Title: VIT_09s0002g02150 – CAF1C_H4-bd domain-containing protein in Vitis vinifera [D7U001]

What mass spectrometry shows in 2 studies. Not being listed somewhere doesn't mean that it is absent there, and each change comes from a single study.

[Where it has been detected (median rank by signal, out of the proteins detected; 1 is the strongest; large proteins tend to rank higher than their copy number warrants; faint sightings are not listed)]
- leaf petiole (Vitis vinifera with Grapevine red blotch virus); no. 1100 of 4000 (1 study)
- leaf petiole; no. 1200 of 3900 (1 study)
- berry mesocarp; no. 690 of 1400 (1 study)
- young leaf; no. 1400 of 2400 (1 study)
- young leaf (Vitis vinifera with Grapevine red blotch virus); no. 1500 of 2400 (1 study)

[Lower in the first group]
- berry mesocarp of Niagara Rosada grapevine; veraison vs pre-veraison: 2-fold (n=3)
- berry mesocarp of Niagara Rosada grapevine; post-veraison vs pre-veraison: 3.1-fold (n=3)
- berry mesocarp of Niagara Rosada grapevine; post-veraison vs veraison: 1.5-fold (n=3)